Mak16, Protein MAK16 homolog in Mus musculus

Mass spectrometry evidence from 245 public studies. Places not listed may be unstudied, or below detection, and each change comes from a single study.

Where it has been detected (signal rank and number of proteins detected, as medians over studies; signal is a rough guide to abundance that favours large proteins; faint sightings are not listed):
• pluripotent stem cells [rank 800 of 7000 (1 study)]
• IMG microglial cells [rank 1300 of 7700 (2 studies, 1100 to 1500)]
• CGR8 cells [rank 1200 of 6000 (1 study)]
• embryonic stem cells [rank 1200 of 4900 (23 studies, middle half 950 to 1600)]
• gastruloids [rank 1200 of 5000 (1 study)]
• kidney medullary cells [rank 1300 of 4200 (1 study)]
• NSC-34 cells [rank 1700 of 6300 (1 study)]
• small cell lung cancer cells [rank 1700 of 5700 (1 study)]
• LM3 cells [rank 1700 of 5800 (1 study)]
• embryo [rank 1700 of 5700 (1 study)]
• N9 microglia [rank 1900 of 6300 (1 study)]
• somites [rank 2000 of 7500 (1 study)]
• pancreatic cancer organoids [rank 1700 of 5100 (1 study)]
• mammary tumor cells [rank 1200 of 2700 (1 study)]
• anterior presomitic mesoderm [rank 2100 of 7500 (1 study)]
• head [rank 1800 of 5800 (1 study)]
• ML-1 cells [rank 2000 of 7000 (1 study)]
• posterior presomitic mesoderm [rank 2100 of 7400 (1 study)]
• hepatoma cells [rank 2300 of 8600 (1 study)]
• neocortex [rank 1800 of 5100 (1 study)]
• LLC cells [rank 1900 of 5500 (1 study)]
• preCFU-E bone marrow progenitors [rank 1700 of 4400 (1 study)]
• Th17 cells [rank 1400 of 3100 (1 study)]
• CD8+ T cells [rank 2100 of 6600 (13 studies, middle half 1500 to 2500)]
• BV-2 cells [rank 2000 of 6200 (3 studies, 1800 to 2800)]
• osteoclasts [rank 1500 of 3400 (1 study)]
• T cells [rank 2100 of 6800 (2 studies, 1700 to 2600)]
• Hepa 1-6 cells [rank 2000 of 6100 (2 studies, 1900 to 2200)]
• spermatogonia [rank 2000 of 5900 (2 studies, 1600 to 2500)]
• Neuro-2a cells [rank 1900 of 5200 (4 studies, 1200 to 2200)]
• immortalized macrophages [rank 1900 of 4900 (1 study)]
• BMA3.1A7 cells [rank 2000 of 5500 (1 study)]
• mIMCD-3 cells [rank 1900 of 5100 (2 studies, 1800 to 2100)]
• cytotoxic T cells [rank 2200 of 6600 (5 studies, 2100 to 2900)]
• RAW264.7 cells [rank 2000 of 5300 (3 studies, 1900 to 2600)]
• muscle satellite cells [rank 1500 of 2700 (1 study)]
• J774A.1 cells [rank 2200 of 5900 (1 study)]
• CT26 cells [rank 1300 of 2100 (1 study)]
• marginal zone B cells [rank 2100 of 4900 (1 study)]
• splenic marginal zone B cells [rank 2100 of 4900 (1 study)]
• pre-B cells [rank 1600 of 3000 (2 studies, 1400 to 1800)]
• preMegE bone marrow progenitors [rank 1900 of 4200 (1 study)]
• T-cell blasts [rank 2000 of 4100 (1 study)]
• MEF cells [rank 2200 of 5100 (1 study)]
• neuroblastoma tumor [rank 2800 of 8200 (2 studies, 2100 to 3500)]
• activated B cells [rank 2700 of 7800 (2 studies, 2500 to 2900)]
• paw skin [rank 2600 of 6900 (2 studies, 1600 to 3600)]
• Pfa1 embryonic fibroblasts [rank 1600 of 2800 (1 study)]
• immortalized bone marrow-derived macrophages [rank 2000 of 3900 (4 studies, 1900 to 2500)]
• Pfa1 cells [rank 2000 of 4100 (1 study)]
• hematopoietic progenitor cells [rank 2600 of 6600 (1 study)]
• pancreatic epithelial cells [rank 2400 of 5400 (1 study)]
• AML12 cells [rank 2400 of 5600 (2 studies, 2400 to 2500)]
• iKras PDAC cells [rank 2400 of 5100 (1 study)]
• blood progenitor cells [rank 3000 of 8300 (1 study)]
• naive CD4+ T cells [rank 2200 of 4500 (1 study)]
• macrophages [rank 2500 of 5500 (2 studies, 2300 to 2700)]
• B16-F10 cells [rank 2900 of 7400 (1 study)]
• hepatocytes [rank 2700 of 6600 (3 studies, 1100 to 4000)]
• embryonic fibroblasts [rank 2700 of 6400 (19 studies, middle half 2300 to 3100)]
• primary myoblasts [rank 2400 of 5000 (2 studies, 1400 to 3400)]
• natural killer cells [rank 2300 of 4600 (2 studies, 1900 to 2700)]
• MutuDC cells [rank 2800 of 6400 (1 study)]
• CD4+ T cells [rank 2900 of 7100 (7 studies, 1800 to 4900)]
• dorsal root ganglion [rank 3200 of 8800 (2 studies, 1700 to 4800)]
• blastocyst [rank 2300 of 4300 (2 studies, 1900 to 2600)]
• lung adenocarcinoma cells [rank 2600 of 5500 (1 study)]
• glomerulus [rank 3000 of 7400 (2 studies, 2300 to 3700)]
• peritoneal macrophages [rank 2900 of 6800 (1 study)]
• fetal liver HSPCs [rank 2200 of 3800 (1 study)]
• spleen T cells [rank 2000 of 3300 (1 study)]
• intestinal crypts [rank 2200 of 3800 (2 studies, 1800 to 2600)]
• spermatocytes [rank 3000 of 7000 (1 study)]
• lymph node T cells [rank 3000 of 7000 (1 study)]
• CLU177 cells [rank 2300 of 4100 (1 study)]
• pancreas [rank 3100 of 7400 (2 studies, 2500 to 3800)]
• intestinal organoids [rank 2700 of 5300 (2 studies, 2500 to 2900)]
• NIH-3T3 cells [rank 2700 of 5300 (6 studies, 750 to 3500)]
• pancreatic cancer cells [rank 3100 of 7100 (1 study)]
• Ba/F3 cells [rank 2600 of 4900 (3 studies, 1500 to 2800)]
• naive CD8+ T cells [rank 2600 of 4700 (2 studies, 2000 to 3100)]
• activated CD4+ T cells [rank 2600 of 4600 (2 studies, 2500 to 2700)]
• fibroblasts [rank 3000 of 6400 (2 studies, 2600 to 3500)]
• microglia [rank 3200 of 7000 (3 studies, 870 to 3900)]
• muscle stem cells [rank 3000 of 5900 (2 studies, 2400 to 3500)]
• cancer-associated fibroblasts [rank 2900 of 5500 (1 study)]
• splenic red pulp macrophages [rank 3100 of 6400 (1 study)]
• Th2 cells [rank 3400 of 7200 (2 studies, 2400 to 4300)]
• Hoxb8 progenitor cells [rank 2800 of 4800 (1 study)]
• Y1 cells [rank 2400 of 3400 (1 study)]
• B16 cells [rank 3000 of 5600 (1 study)]
• spinal cord stem cell cultures [rank 3600 of 7700 (1 study)]
• neural stem cells [rank 2600 of 4000 (3 studies, 1500 to 2800)]
• bEnd.3 cells [rank 3100 of 5600 (1 study)]
• bone marrow pro/pre-B cells [rank 2700 of 4200 (1 study)]
• ovary [rank 3700 of 7900 (1 study)]
• E0771 cells [rank 3200 of 6000 (1 study)]
• kidney [rank 3700 of 7500 (2 studies, 2000 to 5300)]
• spleen B cells [rank 3300 of 5900 (2 studies, 3100 to 3500)]
• colon epithelial cells [rank 3400 of 6200 (2 studies, 1500 to 5300)]
• spinal cord neural stem cells [rank 3200 of 5400 (1 study)]
• mini-oocytes [rank 3400 of 6000 (1 study)]
• GT1-7 cells [rank 2800 of 4200 (1 study)]
• embryonic cerebral cortex [rank 3200 of 5300 (1 study)]
• bone marrow monocytes [rank 2800 of 4100 (1 study)]
• B cells [rank 3400 of 6000 (3 studies, 2100 to 4500)]
• MH22a cells [rank 3500 of 6300 (1 study)]
• intestinal epithelial cells [rank 3800 of 7300 (1 study)]
• colon epithelium (Mus musculus with Citrobacter rodentium) [rank 3500 of 6300 (1 study)]
• gonadal white adipocytes [rank 3900 of 7600 (1 study)]
• C2C12 cells [rank 3900 of 7200 (1 study)]
• cultured microglia [rank 3900 of 7000 (1 study)]
• skin fibroblasts [rank 3400 of 5400 (1 study)]
• tenocytes [rank 3700 of 6200 (1 study)]
• spleen [rank 4400 of 8200 (4 studies, 3800 to 5200)]
• bone marrow-derived macrophages [rank 3900 of 6500 (3 studies, 2800 to 3900)]
• γδT17 cells [rank 3800 of 6100 (1 study)]
• thymus [rank 4400 of 7900 (2 studies, 4300 to 4400)]
• spinal cord macrophages [rank 4600 of 8400 (1 study)]
• liver [rank 4200 of 6800 (6 studies, 2800 to 4600)]
• kidney glomerulus [rank 4800 of 8800 (1 study)]
• cortical astrocytes [rank 4400 of 6500 (1 study)]
• brain [rank 4500 of 6700 (2 studies, 3600 to 5300)]
• cortical neurons [rank 4800 of 7300 (2 studies, 4200 to 5500)]
• podocytes [rank 4900 of 7400 (1 study)]
• MIN6 cells [rank 5300 of 8300 (1 study)]
• testis [rank 5500 of 8900 (2 studies, 4100 to 6900)]
• colon [rank 5800 of 9400 (2 studies, 5300 to 6300)]

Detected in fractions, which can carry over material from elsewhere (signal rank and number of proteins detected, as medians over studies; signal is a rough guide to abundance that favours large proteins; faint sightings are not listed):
• pluripotent stem cells, chromatin [rank 160 of 5600 (1 study)]
• embryonic stem cells, mitotic chromosomes [rank 360 of 3100 (1 study)]
• Neuro-2a cells, insoluble fraction [rank 190 of 800 (1 study)]
• embryonic stem cells, chromatin [rank 410 of 3400 (6 studies, 220 to 660)]
• leptotene/zygotene spermatocytes, chromatin [rank 360 of 1700 (1 study)]
• embryonic stem cells, nucleus [rank 700 of 4200 (3 studies, 490 to 920)]
• early differentiated embryonic stem cells, chromatin [rank 930 of 4200 (1 study)]
• C2C12 cells, nucleus [rank 1200 of 5800 (1 study)]
• epiblast stem cells, chromatin [rank 1100 of 4000 (1 study)]
• stem cells, chromatin [rank 1200 of 4600 (1 study)]

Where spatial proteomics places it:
• nucleus [RAW264.7 cells]
• nucleus, non-chromatin [E14TG2a cells]

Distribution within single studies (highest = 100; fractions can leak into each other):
• BV-2 cells 100, microglia 30, cultured microglia 13
• paw skin 100, dorsal root ganglion 18
• fractions of neural stem cells: nucleus 100, whole 28, cytosol 16

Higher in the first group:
• primary B cells from mouse lymph nodes, activated in culture | LPS + IL-4 stimulation vs naive | 3.3× (n=3)
• primary B cells from mouse lymph nodes | activated vs naive | 2.3× (n=3)
• CD19+ B cells sorted from lymph nodes of adult C57BL/6 mice | LPS and IL-4 (24 h) vs naive | 3× (n=3)
• B cells purified from lymph nodes of adult C57BL/6 mice | anti-CD40 (40 h) vs naive | 2.2× (n=3)
• B cells purified from lymph nodes of adult C57BL/6 mice | anti-CD40 + IL-4 (40 h) vs naive | 1.8× (n=3)
• B cells purified from lymph nodes of adult C57BL/6 mice | anti-IgM (40 h) vs naive | 2.6× (n=3)
• B cells purified from lymph nodes of adult C57BL/6 mice | anti-IgM + anti-CD40 (40 h) vs naive | 3.2× (n=3); this study has 2 more such comparisons
• mouse Ba/F3 pro-B cells expressing JAK2 V617F | Ybx1 shRNA knockdown vs non-targeting shRNA | 1.5× (n=4)
• sorted CD45-intermediate B220-intermediate IgM-negative pro- and pre-B cell precursors from bone marrow of mice | leukemia with heterozygous mutant IL7R vs control pro/pre-B cells | 1.6× (n=3)
• sorted CD45-intermediate B220-intermediate IgM-negative pro- and pre-B cell precursors from bone marrow of mice | leukemia with homozygous mutant IL7R vs control pro/pre-B cells | 1.7× (n=3)
• CD8+ T cells from wild-type mice | CD3/CD28 stimulation for 48 h vs not stimulated, Foxk1 knockout | 1.8× (n=4)
• EpCAM+ colonic epithelial cells sorted from distal colon of C57BL/6 mice | wild-type C. rodentium-attached cells (6 dpi) vs uninfected | 2× (n=3)
• EpCAM+ colonic epithelial cells sorted from distal colon of C57BL/6 mice | CRM12 C. rodentium-attached cells (6 dpi) vs uninfected | 2.2× (n=3)
• cultured mouse cells with mutant ZNG1 vs cultured mouse cells with wild-type ZNG1 | ZNG1 mutant vs wild type, both with Beng50 | 2.2× (n=4)
• mouse embryonic fibroblasts and early iPSC colonies during reprogramming with Yamanaka factors | CYLD-deficient vs wild-type, day 3 of reprogramming | 1.6× (n=3)
• mouse embryonic fibroblasts and early iPSC colonies during reprogramming with Yamanaka factors | CYLD-deficient vs wild-type, day 4 of reprogramming | 1.7× (n=3)
• mouse embryonic fibroblasts and early iPSC colonies during reprogramming with Yamanaka factors | day 3 vs day 0 of reprogramming, wild-type | 2.2× (n=3)
• mouse embryonic fibroblasts and early iPSC colonies during reprogramming with Yamanaka factors | day 3 vs day 0 of reprogramming, CYLD-deficient | 1.9× (n=3)
• mouse E14 embryonic stem cells cultured without feeders | hypoxia (2% O2, 48 h) vs normoxia (20% O2) | 1.6× (n=2)
• heart tissue of mice | heterozygous Chchd10 mutant knock-in vs wild type | 1.3× (n=4)
• RNA-crosslinked protein interface fraction (OOPS) of mouse iKras pancreatic ductal adenocarcinoma cells | Kras G12D induction (doxycycline 24 h) vs uninduced | 1.6× (n=6)
• intestinal epithelial cells isolated from the colon of mice | wild-type Citrobacter rodentium infection vs uninfected | 1.9× (n=2)
• liver of mice | liver-specific Lonp1 knockout vs wild type | 1.9× (n=3)
• mouse embryonic fibroblast (MEF) cells | osmotic stress (sucrose 450 mosm/L, 24 h) vs control medium, both mock transfected | 1.5× (n=5)
• naive CD4+ T cells purified from spleens of mice | 24 h activation with anti-CD3/CD28 vs resting, young mice | 2.8× (n=3)
• neural stem cells differentiated in culture from mouse E14 embryonic stem cells | Mettl9 knockout vs wild type | 1.5× (n=3)
• cultured NG2-positive pericytes from mouse skin | siRNA knockdown vs negative control siRNA | 1.8× (n=3)
• right ventricle of mice | Pkp2 conditional knockout vs control | 2.2× (n=5)

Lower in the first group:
• splenic follicular B cells from mice, sorted and activated in culture with anti-IgM and IL-4 for 24 h | Myc knockout vs control | 1.7× (n=3)
• cytoplasmic fraction of bone marrow cells from INR leukemic mice co-cultured with bone marrow endothelial cells | Compound 27 Elovl1 inhibitor (5 days) vs vehicle | 1.6× (n=3)
• cultured Kras-driven mouse cancer cells (PMXS vector control line) | 24 h starvation vs untreated | 1.4× (n=3)
• CD8 T cells from spleen of mice | Ant2 knockout vs wild type | quantified only in Wild type (n=5)
• EpCAM+ colonic epithelial cells sorted from distal colon of C57BL/6 mice | C. rodentium-attached vs non-attached cells, wild-type infection at 6 dpi | 1.8× (n=3)
• cultured dorsal root ganglion explants of adult wild-type mice | oxaliplatin (50 uM, 48 h) vs vehicle | 1.8× (n=4)
• chromatin purified by SPACE from 46C mouse embryonic stem cells | 2i + LIF medium vs serum + LIF medium | 1.7× (n=2)
• neutrophils differentiated from mouse Hoxb8 cells for 4 days vs mouse Hoxb8 cell-derived progenitors, before differentiation | day 4 neutrophils vs day 0 progenitors, control cells | quantified only in d0 control (n=3)
• mini-gut organoids grown from mouse Lgr5+ intestinal stem cells in Matrigel | differentiated enterocyte-like state (Wnt inhibition with IWP-2) vs crypt-like state (Wnt stimulation with CHIR99021) | 2.3× (n=3)
• mini-gut organoids grown in Matrigel from mouse Lgr5+ intestinal stem cells | differentiated (Wnt inhibition, IWP-2) vs crypt-like (Wnt stimulation, CHIR99021) | 2.3× (n=3)
• quiescent primary lung fibroblasts from mice, grown to confluence in culture | 450 mOsm/l medium vs 350 mOsm/l control, both at 37 °C | 1.3× (n=2)
• mouse macrophages in culture | Neisseria OMVs (50 µg/mL, 24 h) vs PBS | 12× (n=3)
• macrophages differentiated in culture from mouse Hoxb8 progenitors with M-CSF | LPS (100 ng/ml, 24 h) vs untrained | 3.8× (n=4)
• macrophages differentiated in culture from mouse Hoxb8 progenitors with M-CSF | poly(I:C) (10 µg/ml, 24 h) vs untrained | 1.9× (n=4)
• MutuDC dendritic cell line from mouse | bafilomycin A1 vs mock | 1.9× (n=3)
• neocortex lysate of CD-1 mice | E15.5 vs E14 | 1.7× (n=3)
• mouse NIH-3T3 fibroblasts | valinomycin vs vehicle | quantified only in DMSO control (n=3)
• oocytes isolated from mouse ovaries | postnatal day 5 vs day 2 | 3.8× (n=6)
• primary myoblasts isolated from mouse gastrocnemius muscle and expanded in culture | ERK inhibitor (24 h) vs DMSO | 4.1× (n=3)
• mouse RAW264.7 macrophage cell line | IFN-γ and LPS (24 h) vs untreated | 8.7× (n=3, technical repeats)
• sorted male germ cells from mouse testis | zygotene vs leptotene spermatocytes | 1.6× (n=3)
• sorted male germ cells from mouse testis | early diplotene vs late pachytene spermatocytes | 2.3× (n=3)

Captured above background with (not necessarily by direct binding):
• anti-TET1 ChIP-MS pull-downs from mouse embryonic stem cells grown in serum plus LIF | TET1 pull-down from wild-type cells vs Tet1 knockout cells | quantified only in wild type (n=3)
• EU-RNA click-chemistry pull-downs from mouse embryonic stem cells | EU-labelled vs no-EU control, 6 h of NANOG degradation | 3.2× (n=3)
• anti-FLAG pull-downs from nuclear extracts of mouse P19 cells expressing Trnp1 | FLAG-Trnp1 pull-down vs untagged Trnp1 control | 2× (n=3)
• anti-EED pull-downs from mouse trophoblast stem cells | EED pull-down from wild-type vs Eed knockout cells | quantified only in wild type (n=3)

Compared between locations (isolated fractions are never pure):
• FACS-sorted cells from mouse embryonic stem cell-derived gastruloids | BFP-positive vs reporter-negative cells | 1.5× higher (n=3)
• mouse neural stem cells | nucleus vs whole cell input | 3.6× higher (n=4)
• mouse neural stem cells | nucleus vs cytosol | 6.3× higher (n=4)
• Mus musculus T-cell blasts | TIS vs parental cell lysate | quantified only in CD4 T cells (n=3)
• Mus musculus T-cell blasts | exosomes vs parental cell lysate | 6.4× lower (n=3)
• Mus musculus T-cell blasts | exosomes vs parental cell lysate | 3.2× lower (n=3)

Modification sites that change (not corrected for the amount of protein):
• Y62 phosphotyrosine (Q8BGS0): mouse NMuMG mammary epithelial cells stably expressing the indicated construct | Fgfr2 lacking exon 18 vs full-length Fgfr2 | 2.9× higher (n=3)